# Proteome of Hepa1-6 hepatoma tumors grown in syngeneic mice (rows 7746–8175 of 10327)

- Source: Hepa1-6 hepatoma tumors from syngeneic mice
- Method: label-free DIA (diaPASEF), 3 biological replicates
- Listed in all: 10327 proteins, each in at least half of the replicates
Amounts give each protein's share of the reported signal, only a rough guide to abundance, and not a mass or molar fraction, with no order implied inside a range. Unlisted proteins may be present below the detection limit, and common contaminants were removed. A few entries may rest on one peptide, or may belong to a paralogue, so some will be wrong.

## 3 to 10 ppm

| gene | name |
| --- | --- |
| Aasdh | Beta-alanine-activating enzyme |
| Abat | 4-aminobutyrate aminotransferase, mitochondrial |
| Acod1 | Cis-aconitate decarboxylase |
| Adamts2 | A disintegrin and metalloproteinase with thrombospondin motifs 2 |
| Adh1 | Alcohol dehydrogenase 1 |
| Afap1l2 | Actin filament-associated protein 1-like 2 |
| Akirin2 | Akirin-2 |
| Akr1c18 | Aldo-keto reductase family 1 member C18 |
| Alas1 | 5-aminolevulinate synthase, non-specific, mitochondrial |
| Alkbh2 | DNA oxidative demethylase ALKBH2 |
| Amn1 | Protein AMN1 homolog |
| Ankrd49 | Ankyrin repeat domain-containing protein 49 |
| Ankrd54 | Ankyrin repeat domain-containing protein 54 |
| Ano8 | Anoctamin-8 |
| Apbb2 | Amyloid beta precursor protein binding family B member 2 |
| Apobec1 | C->U-editing enzyme APOBEC-1 |
| Arhgap22 | Rho GTPase-activating protein 22 |
| Arhgef4 | Rho guanine nucleotide exchange factor 4 |
| Arl15 | ADP-ribosylation factor-like protein 15 |
| Arl6ip4 | ADP-ribosylation factor-like protein 6-interacting protein 4 |
| Arsk | Arylsulfatase K |
| Arvcf | Splicing regulator ARVCF |
| Asxl2 | Putative Polycomb group protein ASXL2 |
| Aven | Cell death regulator Aven |
| Azi2 | 5-azacytidine-induced protein 2 |
| B3glct | Beta-1,3-glucosyltransferase |
| Bach1 | Transcription regulator protein BACH1 |
| Bach2 | Transcription regulator protein BACH2 |
| Bad | Bcl2-associated agonist of cell death |
| Bap1 | Ubiquitin carboxyl-terminal hydrolase BAP1 |
| Bbc3 | Bcl-2-binding component 3 |
| Birc2 | Baculoviral IAP repeat-containing protein 2 |
| Brms1 | Breast cancer metastasis-suppressor 1 homolog |
| Brwd1 | Bromodomain and WD repeat-containing protein 1 |
| Btbd1 | BTB/POZ domain-containing protein 1 |
| C1qtnf6 | Complement C1q tumor necrosis factor-related protein 6 |
| C3ar1 | C3a anaphylatoxin chemotactic receptor |
| Camsap3 | Calmodulin-regulated spectrin-associated protein 3 |
| Carmil2 | Capping protein, Arp2/3 and myosin-I linker protein 2 |
| Casc3 | Protein CASC3 |
| Casp4 | Caspase-4 |
| Casq2 | Calsequestrin-2 |
| Castor2 | Cytosolic arginine sensor for mTORC1 subunit 2 |
| Cav3 | Caveolin-3 |
| Ccdc158 | Coiled-coil domain-containing protein 158 |
| Ccdc174 | Coiled-coil domain-containing protein 174 |
| Ccdc77 | Coiled-coil domain-containing protein 77 |
| Ccdc9b | Coiled-coil domain-containing protein 9B |
| Ccl6 | C-C motif chemokine 6 |
| Ccnb2 | G2/mitotic-specific cyclin-B2 |
| Ccnd3 | G1/S-specific cyclin-D3 |
| Cd200r1 | Cell surface glycoprotein CD200 receptor 1 |
| Cd300c2 | CMRF-35-like molecule 4 |
| Cdca3 | Cell division cycle-associated protein 3 |
| Cdca5 | Sororin |
| Cdh2 | Cadherin-2 |
| Cenpp | Centromere protein P |
| Cep43 | Centrosomal protein 43 |
| Cep44 | Centrosomal protein of 44 kDa |
| Cgref1 | Cell growth regulator with EF hand domain protein 1 |
| Chsy1 | Chondroitin sulfate synthase 1 |
| Chtf8 | Chromosome transmission fidelity protein 8 homolog |
| Cinp | Cyclin-dependent kinase 2-interacting protein |
| Cir1 | Corepressor interacting with RBPJ 1 |
| Clec5a | C-type lectin domain family 5 member A |
| Clic3 | Chloride intracellular channel protein 3 |
| Cln3 | Battenin |
| Cln8 | Protein CLN8 |
| Cnnm4 | Metal transporter CNNM4 |
| Col6a5 | Collagen alpha-5(VI) chain |
| Colec12 | Collectin-12 |
| Cop1 | E3 ubiquitin-protein ligase COP1 |
| Coq2 | 4-hydroxybenzoate polyprenyltransferase, mitochondrial |
| Cox16 | Cytochrome c oxidase assembly protein COX16 homolog, mitochondrial |
| Cracr2a | EF-hand calcium-binding domain-containing protein 4B |
| Creld2 | Protein disulfide isomerase Creld2 |
| Crim1 | Cysteine-rich motor neuron 1 protein |
| Crisp1 | Cysteine-rich secretory protein 1 |
| Crtc1 | CREB-regulated transcription coactivator 1 |
| Crybg3 | Beta/gamma crystallin domain-containing protein 3 |
| Csnk1e | Casein kinase I isoform epsilon |
| Ctla2a | Protein CTLA-2-alpha |
| Ctnnal1 | Alpha-catulin |
| Ctns | Cystinosin |
| Cxcr4 | C-X-C chemokine receptor type 4 |
| Cyb561 | Transmembrane ascorbate-dependent reductase CYB561 |
| Cyb561d2 | Transmembrane reductase CYB561D2 |
| Cyfip2 | Cytoplasmic FMR1-interacting protein 2 |
| Cyp2f2 | Cytochrome P450 2F2 |
| Dcaf15 | DDB1- and CUL4-associated factor 15 |
| Dcun1d2 | DCN1-like protein 2 |
| Dcun1d3 | DCN1-like protein 3 |
| Ddc | Aromatic-L-amino-acid decarboxylase |
| Desi1 | Desumoylating isopeptidase 1 |
| Det1 | DET1 homolog |
| Dgkq | Diacylglycerol kinase theta |
| Dhtkd1 | 2-oxoadipate dehydrogenase complex component E1 |
| Dhx34 | Probable ATP-dependent RNA helicase DHX34 |
| Dlg3 | Disks large homolog 3 |
| Dmwd | Dystrophia myotonica WD repeat-containing protein |
| Dnlz | DNL-type zinc finger protein |
| Dop1a | Protein DOP1A |
| Dse | Dermatan-sulfate epimerase |
| Dynlt1 | Dynein light chain Tctex-type 1 |
| Edem1 | ER degradation-enhancing alpha-mannosidase-like protein 1 |
| Emp1 | Epithelial membrane protein 1 |
| Enc1 | Ectoderm-neural cortex protein 1 |
| Enpp2 | Autotaxin |
| Entpd4 | Ectonucleoside triphosphate diphosphohydrolase 4 |
| Epn3 | Epsin-3 |
| Erg | Transcriptional regulator ERG |
| Esco1 | N-acetyltransferase ESCO1 |
| Esco2 | N-acetyltransferase ESCO2 |
| Etv3 | ETS translocation variant 3 |
| Evi2b | Protein EVI2B |
| Evi5 | Ecotropic viral integration site 5 protein |
| Fabp9 | Fatty acid-binding protein 9 |
| Fam111a | Serine protease FAM111A |
| Fam120c | Constitutive coactivator of PPAR-gamma-like protein 2 |
| Fam135a | Protein FAM135A |
| Fam83g | Protein FAM83G |
| Fancl | E3 ubiquitin-protein ligase FANCL |
| Fbxl17 | F-box/LRR-repeat protein 17 |
| Fbxo11 | F-box only protein 11 |
| Fem1aa | Protein fem-1 homolog A-A |
| Filip1 | Filamin-A-interacting protein 1 |
| Fkbp14 | Peptidyl-prolyl cis-trans isomerase FKBP14 |
| Fktn | Ribitol-5-phosphate transferase FKTN |
| Flt4 | Vascular endothelial growth factor receptor 3 |
| Fmn1 | Formin-1 |
| Foxj2 | Forkhead box protein J2 |
| Fzd1 | Frizzled-1 |
| Fzd2 | Frizzled-2 |
| G6pc3 | Glucose-6-phosphatase 3 |
| Galnt10 | Polypeptide N-acetylgalactosaminyltransferase 10 |
| Get1 | Guided entry of tail-anchored proteins factor 1 |
| Gigyf1 | GRB10-interacting GYF protein 1 |
| Gimap5/Gimap3 | GTPase IMAP family member 5 |
| Gna12 | Guanine nucleotide-binding protein subunit alpha-12 |
| Gp1ba | Platelet glycoprotein Ib alpha chain |
| Gpatch4 | G patch domain-containing protein 4 |
| Gpihbp1 | Glycosylphosphatidylinositol-anchored high density lipoprotein-binding protein 1 |
| Gpr39 | G-protein coupled receptor 39 |
| Gpr84 | G-protein coupled receptor 84 |
| Gstm4 | Glutathione S-transferase Mu 4 |
| Gucy1a1 | Guanylate cyclase soluble subunit alpha-1 |
| Gzmb | Granzyme B(G,H) |
| Hdac8 | Histone deacetylase 8 |
| Hes1 | Transcription factor HES-1 |
| Hhatl | Protein-cysteine N-palmitoyltransferase HHAT-like protein |
| Hmbox1 | Homeobox-containing protein 1 |
| Hpgds | Hematopoietic prostaglandin D synthase |
| Hps1 | BLOC-3 complex member HPS1 |
| Hspa12a | Heat shock 70 kDa protein 12A |
| Ice1 | Little elongation complex subunit 1 |
| Icmt | Protein-S-isoprenylcysteine O-methyltransferase |
| Ifnar1 | Interferon alpha/beta receptor 1 |
| Ift43 | Intraflagellar transport protein 43 homolog |
| Igf1r | Insulin-like growth factor 1 receptor |
| Igfbp1 | Insulin-like growth factor-binding protein 1 |
| Ighmbp2 | DNA-binding protein SMUBP-2 |
| Igsf1 | Immunoglobulin superfamily member 1 |
| Il17re | Interleukin-17 receptor E |
| Il2rg | Cytokine receptor common subunit gamma |
| Il36g | Interleukin-36 gamma |
| Il3ra | Interleukin-3 receptor subunit alpha |
| Insig2 | Insulin-induced gene 2 protein |
| Iqcj-Schip1/Schip1 | IQCJ-SCHIP1 readthrough transcript protein |
| Irak2 | Interleukin-1 receptor-associated kinase-like 2 |
| Itgb2l | Integrin beta-2-like protein |
| Itpripl2 | Inositol 1,4,5-trisphosphate receptor-interacting protein-like 2 |
| Jade2 | E3 ubiquitin-protein ligase Jade-2 |
| Kank3 | KN motif and ankyrin repeat domain-containing protein 3 |
| Kcnab1 | Voltage-gated potassium channel subunit beta-1 |
| Kctd20 | BTB/POZ domain-containing protein KCTD20 |
| Kctd9 | BTB/POZ domain-containing protein KCTD9 |
| Kif20b | Kinesin-like protein KIF20B |
| Klhl20 | Kelch-like protein 20 |
| Kmt2a | Histone-lysine N-methyltransferase 2A |
| Kmt2b | Histone-lysine N-methyltransferase 2B |
| Kmt5a | N-lysine methyltransferase KMT5A |
| Lag3 | Lymphocyte activation gene 3 protein |
| Lck | Proto-oncogene tyrosine-protein kinase LCK |
| Leng1 | Leukocyte receptor cluster member 1 homolog |
| Lin37 | Protein lin-37 homolog |
| Lin54 | Protein lin-54 homolog |
| Lix1l | LIX1-like protein |
| Lox | Protein-lysine 6-oxidase |
| Loxl1 | Lysyl oxidase homolog 1 |
| Lrrk1 | Leucine-rich repeat serine/threonine-protein kinase 1 |
| Lrrn4cl | LRRN4 C-terminal-like protein |
| Lsm14b | Protein LSM14 homolog B |
| Lto1 | Protein LTO1 homolog |
| Ly9 | T-lymphocyte surface antigen Ly-9 |
| Lyrm1 | LYR motif-containing protein 1 |
| Mad2l2 | Mitotic spindle assembly checkpoint protein MAD2B |
| Map3k1 | Mitogen-activated protein kinase kinase kinase 1 |
| Map4k2 | Mitogen-activated protein kinase kinase kinase kinase 2 |
| Mapda | N6-Methyl-AMP deaminase |
| Mapkap1 | Target of rapamycin complex 2 subunit MAPKAP1 |
| Marchf6 | E3 ubiquitin-protein ligase MARCHF6 |
| Mbtps1 | Membrane-bound transcription factor site-1 protease |
| Mcemp1 | Mast cell-expressed membrane protein 1 |
| Mecom | Histone-lysine N-methyltransferase MECOM |
| Mid1ip1 | Mid1-interacting protein 1 |
| Mif4gd | MIF4G domain-containing protein |
| Mis18bp1 | Mis18-binding protein 1 |
| Mmadhc | Cobalamin trafficking protein CblD |
| Mme | Neprilysin |
| Mmp2 | 72 kDa type IV collagenase |
| Mpnd | MPN domain-containing protein |
| Mpv17l2 | Mpv17-like protein 2 |
| Mpzl1 | Myelin protein zero-like protein 1 |
| Mras | Ras-related protein M-Ras |
| Mrfap1 | MORF4 family-associated protein 1 |
| Mrtfa | Myocardin-related transcription factor A |
| Msantd3 | Myb/SANT-like DNA-binding domain-containing protein 3 |
| Mst1 | Hepatocyte growth factor-like protein |
| Mtnd4l | NADH-ubiquinone oxidoreductase chain 4L |
| Mtus1 | Microtubule-associated tumor suppressor 1 homolog |
| Mvk | Mevalonate kinase |
| Mybph | Myosin-binding protein H |
| Myorg | Myogenesis-regulating glycosidase |
| Naa11 | N-alpha-acetyltransferase 11 |
| Ncapd3 | Condensin-2 complex subunit D3 |
| Ndc80 | Kinetochore protein NDC80 homolog |
| Ndfip2 | NEDD4 family-interacting protein 2 |
| Nemp2 | Nuclear envelope integral membrane protein 2 |
| Net1 | Neuroepithelial cell-transforming gene 1 protein |
| Neurl4 | Neuralized-like protein 4 |
| Nfkbie | NF-kappa-B inhibitor epsilon |
| Ngrn | Neugrin |
| Nlrp10 | NACHT, LRR and PYD domains-containing protein 10 |
| Nopchap1 | NOP protein chaperone 1 |
| Nova2 | RNA-binding protein Nova-2 |
| Nprl3 | GATOR1 complex protein NPRL3 |
| Nptx1 | Neuronal pentraxin-1 |
| Nsd1 | Histone-lysine N-methyltransferase, H3 lysine-36 specific |
| Ntaq1 | Protein N-terminal glutamine amidohydrolase |
| Ntn4 | Netrin-4 |
| Nudt22 | Uridine diphosphate glucose pyrophosphatase NUDT22 |
| Nuf2 | Kinetochore protein Nuf2 |
| Obsl1 | Obscurin-like protein 1 |
| Orc6 | Origin recognition complex subunit 6 |
| Orm1 | Alpha-1-acid glycoprotein 1 |
| Osmr | Oncostatin-M-specific receptor subunit beta |
| Otub2 | Ubiquitin thioesterase OTUB2 |
| P01787 | Ig heavy chain V regions TEPC 15/S107/HPCM1/HPCM2/HPCM3 |
| P01819 | Ig heavy chain V region MOPC 141 |
| Pask | PAS domain-containing serine/threonine-protein kinase |
| Paxip1 | PAX-interacting protein 1 |
| Pdcd7 | Programmed cell death protein 7 |
| Pde11a | Dual 3',5'-cyclic-AMP and -GMP phosphodiesterase 11A |
| Pde4c | 3',5'-cyclic-AMP phosphodiesterase 4C |
| Per1 | Period circadian protein homolog 1 |
| Pex11a | Peroxisomal membrane protein 11A |
| Pgap3 | GPI-specific phospholipase A2-like PGAP3 |
| Pgcka1 | PDCD10 and GCKIII kinases-associated protein 1 |
| Phka1 | Phosphorylase b kinase regulatory subunit alpha, skeletal muscle isoform |
| Phka2 | Phosphorylase b kinase regulatory subunit alpha, liver isoform |
| Pigq | Phosphatidylinositol N-acetylglucosaminyltransferase subunit Q |
| Pigx | GPI alpha-1,4-mannosyltransferase I, stabilizing subunit |
| Pirb | Paired immunoglobulin-like receptor B |
| Pkmyt1 | Membrane-associated tyrosine- and threonine-specific cdc2-inhibitory kinase |
| Pkn3 | Serine/threonine-protein kinase N3 |
| Plekhm1 | Pleckstrin homology domain-containing family M member 1 |
| Pms2 | Mismatch repair endonuclease PMS2 |
| Podn | Podocan |
| Polr3g | DNA-directed RNA polymerase III subunit RPC7 |
| Pot1 | Protection of telomeres protein 1 |
| Ppp1r13b | Apoptosis-stimulating of p53 protein 1 |
| Ppp1r2 | Protein phosphatase inhibitor 2 |
| Prepl | Prolyl endopeptidase-like |
| Prex1 | Phosphatidylinositol 3,4,5-trisphosphate-dependent Rac exchanger 1 protein |
| Prkd1 | Serine/threonine-protein kinase D1 |
| Prmt9 | Protein arginine N-methyltransferase 9 |
| Prorp | Mitochondrial ribonuclease P catalytic subunit |
| Psmc3ip | Homologous-pairing protein 2 homolog |
| Pstpip2 | Proline-serine-threonine phosphatase-interacting protein 2 |
| Ptafr | Platelet-activating factor receptor |
| Ptcd1 | Pentatricopeptide repeat-containing protein 1, mitochondrial |
| Ptpn13 | Tyrosine-protein phosphatase non-receptor type 13 |
| Ptpn14 | Tyrosine-protein phosphatase non-receptor type 14 |
| Ptprf | Receptor-type tyrosine-protein phosphatase F |
| Q80WR5 | UPF0688 protein C1orf174 homolog |
| Q8BWG4 | Uncharacterized protein KIAA1755 homolog |
| Q8C708 | Transmembrane protein C16orf54 homolog |
| Rab11a | Ras-related protein Rab-11A |
| Rab28 | Ras-related protein Rab-28 |
| Rab30 | Ras-related protein Rab-30 |
| Rad51 | DNA repair protein RAD51 homolog 1 |
| Rad54l | DNA repair and recombination protein RAD54-like |
| Rapgef2 | Rap guanine nucleotide exchange factor 2 |
| Rasgrp2 | RAS guanyl-releasing protein 2 |
| Rassf5 | Ras association domain-containing protein 5 |
| Rb1 | Retinoblastoma-associated protein |
| Rbm43 | RNA-binding protein 43 |
| Rfx5 | DNA-binding protein Rfx5 |
| Rgl1 | Ral guanine nucleotide dissociation stimulator-like 1 |
| Rgmb | Repulsive guidance molecule B |
| Rgs14 | Regulator of G-protein signaling 14 |
| Rhbdf1 | Inactive rhomboid protein 1 |
| Rhou | Rho-related GTP-binding protein RhoU |
| Ric8b | Chaperone Ric-8B |
| Rnf130 | E3 ubiquitin-protein ligase RNF130 |
| Rnf135 | E3 ubiquitin-protein ligase RNF135 |
| Rnf145 | RING finger protein 145 |
| Rnf149 | E3 ubiquitin-protein ligase RNF149 |
| Rnf185 | E3 ubiquitin-protein ligase RNF185 |
| Rnf220 | E3 ubiquitin-protein ligase Rnf220 |
| Rnpepl1 | Aminopeptidase RNPEPL1 |
| Rpap2 | Putative RNA polymerase II subunit B1 CTD phosphatase Rpap2 |
| Rps6ka5 | Ribosomal protein S6 kinase alpha-5 |
| Rsad1 | Radical S-adenosyl methionine domain-containing protein 1, mitochondrial |
| Rxra | Retinoic acid receptor RXR-alpha |
| Rxrg | Retinoic acid receptor RXR-gamma |
| Rybp | RING1 and YY1-binding protein |
| Samd1 | Sterile alpha motif domain-containing protein 1 |
| Sav1 | Protein salvador homolog 1 |
| Sbf2 | Myotubularin-related protein 13 |
| Scarf1 | Scavenger receptor class F member 1 |
| Sdhaf1 | Succinate dehydrogenase assembly factor 1, mitochondrial |
| Sema3a | Semaphorin-3A |
| Sema3f | Semaphorin-3F |
| Sgcd | Delta-sarcoglycan |
| Sh2b2 | SH2B adapter protein 2 |
| Sh3pxd2a | SH3 and PX domain-containing protein 2A |
| Sirt3 | NAD-dependent protein deacetylase sirtuin-3 |
| Slc22a23 | Solute carrier family 22 member 23 |
| Slc25a15 | Mitochondrial ornithine transporter 1 |
| Slc25a32 | Solute carrier family 25 member 32 |
| Slc31a2 | Protein SLC31A2 |
| Slc35b4 | Nucleotide sugar transporter SLC35B4 |
| Slc35d1 | Nucleotide sugar transporter SLC35D1 |
| Slc35f2 | Solute carrier family 35 member F2 |
| Slc67a1 | Solute carrier family 22 member 18 |
| Slit3 | Slit homolog 3 protein |
| Smim29 | Small integral membrane protein 29 |
| Smim7 | Small integral membrane protein 7 |
| Smpdl3a | Cyclic GMP-AMP phosphodiesterase SMPDL3A |
| Smtn | Smoothelin |
| Snca | Alpha-synuclein |
| Snx20 | Sorting nexin-20 |
| Sp2 | Transcription factor Sp2 |
| Spc24 | Kinetochore protein Spc24 |
| Srebf2 | Sterol regulatory element-binding protein 2 |
| St14 | Suppressor of tumorigenicity 14 protein homolog |
| St7 | Suppressor of tumorigenicity 7 protein |
| Stap2 | Signal-transducing adaptor protein 2 |
| Sufu | Suppressor of fused homolog |
| Sugp2 | SURP and G-patch domain-containing protein 2 |
| Suv39h1 | Histone-lysine N-methyltransferase SUV39H1 |
| Svbp | Small vasohibin-binding protein |
| Svep1 | Sushi, von Willebrand factor type A, EGF and pentraxin domain-containing protein 1 |
| Synj2 | Synaptojanin-2 |
| Synm | Synemin |
| Tab3 | TGF-beta-activated kinase 1 and MAP3K7-binding protein 3 |
| Tada2a | Transcriptional adapter 2-alpha |
| Taf10 | Transcription initiation factor TFIID subunit 10 |
| Taf3 | Transcription initiation factor TFIID subunit 3 |
| Tafazzin | Tafazzin |
| Tasp1 | Threonine aspartase 1 |
| Tbc1d20 | TBC1 domain family member 20 |
| Tcf7 | Transcription factor 7 |
| Terf1 | Telomeric repeat-binding factor 1 |
| Tfdp1 | Transcription factor Dp-1 |
| Tfeb | Transcription factor EB |
| Tfpt | TCF3 fusion partner homolog |
| Tgfb3 | Transforming growth factor beta-3 proprotein |
| Thap4 | Peroxynitrite isomerase THAP4 |
| Ticam1 | TIR domain-containing adapter molecule 1 |
| Tifab | TRAF-interacting protein with FHA domain-containing protein B |
| Tm2d2 | TM2 domain-containing protein 2 |
| Tmem128 | Transmembrane protein 128 |
| Tmem222 | Transmembrane protein 222 |
| Tmem242 | Transmembrane protein 242 |
| Tmem39b | Transmembrane protein 39B |
| Tnfrsf10b | Tumor necrosis factor receptor superfamily member 10B |
| Tnk2 | Activated CDC42 kinase 1 |
| Tob1 | Protein Tob1 |
| Tom1l1 | TOM1-like protein 1 |
| Topors | E3 ubiquitin-protein ligase Topors |
| Tp53bp2 | Apoptosis-stimulating of p53 protein 2 |
| Tpbg | Trophoblast glycoprotein |
| Traf1 | TNF receptor-associated factor 1 |
| Traf3 | TNF receptor-associated factor 3 |
| Trak1 | Trafficking kinesin-binding protein 1 |
| Trdmt1 | tRNA (cytosine(38)-C(5))-methyltransferase |
| Trdn | Triadin |
| Triap1 | TP53-regulated inhibitor of apoptosis 1 |
| Trim68 | E3 ubiquitin-protein ligase TRIM68 |
| Trim72 | Tripartite motif-containing protein 72 |
| Trnau1ap | tRNA selenocysteine 1-associated protein 1 |
| Trub2 | Pseudouridylate synthase TRUB2, mitochondrial |
| Tspan2 | Tetraspanin-2 |
| Tsr3 | 18S rRNA aminocarboxypropyltransferase |
| Ttc32 | Tetratricopeptide repeat protein 32 |
| Ttyh2 | Protein tweety homolog 2 |
| Txlnb | Beta-taxilin |
| Txnl4b | Thioredoxin-like protein 4B |
| Tysnd1 | Peroxisomal leader peptide-processing protease |
| Ube3b | Ubiquitin-protein ligase E3B |
| Ubtd1 | Ubiquitin domain-containing protein 1 |
| Unc119 | Protein unc-119 homolog A |
| Usp22 | Ubiquitin carboxyl-terminal hydrolase 22 |
| Vangl1 | Vang-like protein 1 |
| Wdr76 | WD repeat-containing protein 76 |
| Wrn | Bifunctional 3'-5' exonuclease/ATP-dependent helicase WRN |
| Zbtb44 | Zinc finger and BTB domain-containing protein 44 |
| Zc3hav1l | Zinc finger CCCH-type antiviral protein 1-like |
| Zcchc10 | Zinc finger CCHC domain-containing protein 10 |
| Zcchc17 | Zinc finger CCHC domain-containing protein 17 |
| Zcchc24 | Zinc finger CCHC domain-containing protein 24 |
| Zcchc7 | Zinc finger CCHC domain-containing protein 7 |
| Zdhhc7 | Palmitoyltransferase ZDHHC7 |
| Zfand2b | AN1-type zinc finger protein 2B |
| Zfand3 | AN1-type zinc finger protein 3 |
| Zfp64 | Zinc finger protein 64 |
| Znf106 | Zinc finger protein 106 |
| Znf24 | Zinc finger protein 24 |
| Znf260 | Zinc finger protein 260 |
| Znf574 | Zinc finger protein 574 |
| Znf593 | Zinc finger protein 593 |
| Znf639 | Zinc finger protein 639 |
| Znf706 | Zinc finger protein 706 |
| Znf8 | Zinc finger protein 8 |
| Zrsr2 | U2 small nuclear ribonucleoprotein auxiliary factor 35 kDa subunit-related protein 2 |
| Zscan2 | Zinc finger and SCAN domain-containing protein 2 |
| Zscan21 | Zinc finger and SCAN domain-containing protein 21 |
| Zscan26 | Zinc finger and SCAN domain-containing protein 26 |